# CCT4 (T-complex protein 1 subunit delta) in Sus scrofa

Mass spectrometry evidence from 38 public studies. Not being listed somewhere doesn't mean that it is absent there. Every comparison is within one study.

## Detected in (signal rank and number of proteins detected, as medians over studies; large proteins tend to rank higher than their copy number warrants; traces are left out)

• IPEC-J2 cells [rank 89 of 2000 (1 study)]
• pancreatic ductal organoids [rank 200 of 8300 (1 study)]
• pituitary gland [rank 190 of 6400 (1 study)]
• IPEC-J2 cells (Sus scrofa with Salmonella enterica) [rank 120 of 2100 (1 study)]
• peripheral blood mononuclear cells [rank 160 of 2800 (1 study)]
• left atrium [rank 240 of 5200 (1 study)]
• longissimus dorsi muscle [rank 250 of 5100 (1 study)]
• right atrium [rank 260 of 5200 (1 study)]
• left ventricle [rank 260 of 5000 (1 study)]
• cerebral cortex [rank 310 of 4600 (1 study)]
• caudate nucleus [rank 330 of 5100 (1 study)]
• right ventricle [rank 380 of 5000 (1 study)]
• anterior pituitary cells [rank 430 of 6400 (1 study)]
• sperm [rank 220 of 1500 (2 studies, 110 to 330)]
• kidney [rank 330 of 3300 (1 study)]
• lung upper lobe [rank 330 of 2900 (1 study)]
• jejunum [rank 360 of 3500 (1 study)]
• lung lower lobe [rank 350 of 3200 (1 study)]
• airway leukocytes [rank 320 of 2400 (1 study)]
• sperm [rank 270 of 1700 (1 study)]
• lung [rank 460 of 4600 (1 study)]
• small intestine submucosa [rank 250 of 1300 (1 study)]
• pancreas [rank 590 of 6500 (2 studies, 540 to 630)]
• endometrium [rank 530 of 5100 (1 study)]
• liver [rank 450 of 3700 (2 studies, 360 to 540)]
• ileum [rank 430 of 3300 (1 study)]
• lung [rank 520 of 4200 (2 studies, 390 to 660)]
• granulosa cells [rank 550 of 3700 (2 studies, 250 to 850)]
• distal colon [rank 560 of 3200 (1 study)]
• stomach pylorus [rank 550 of 3000 (1 study)]
• proximal colon [rank 600 of 3500 (1 study)]
• heart [rank 390 of 1400 (1 study)]
• duodenum [rank 650 of 3500 (1 study)]
• cecum [rank 720 of 3500 (1 study)]
• heart left ventricle [rank 590 of 2400 (2 studies, 550 to 640)]
• artery [rank 570 of 2100 (1 study)]
• vocal fold [rank 490 of 1600 (1 study)]
• breast [rank 620 of 2200 (1 study)]
• glomerulus [rank 500 of 1400 (1 study)]
• heart [rank 690 of 2400 (1 study)]
• stomach fundus [rank 700 of 2400 (1 study)]
• oocytes [rank 600 of 1700 (1 study)]
• skeletal muscle [rank 680 of 1900 (2 studies, 480 to 870)]
• fermented sausage (Sus scrofa with Lactococcus lactis) [rank 990 of 1900 (1 study)]

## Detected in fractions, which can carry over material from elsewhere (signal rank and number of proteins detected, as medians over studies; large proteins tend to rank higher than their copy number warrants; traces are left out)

• liver, microsomes [rank 160 of 1600 (1 study)]
• heart, extracellular matrix [rank 140 of 530 (1 study)]
• kidney, cytosol [rank 340 of 1600 (1 study)]
• liver, microsomes [rank 410 of 1800 (1 study)]
• gastric parietal cells, tubulovesicles [rank 520 of 2400 (1 study)]
• artery, decellularized extracellular matrix [rank 530 of 2400 (1 study)]
• gastric parietal cells, stimulation-associated vesicles [rank 620 of 2400 (1 study)]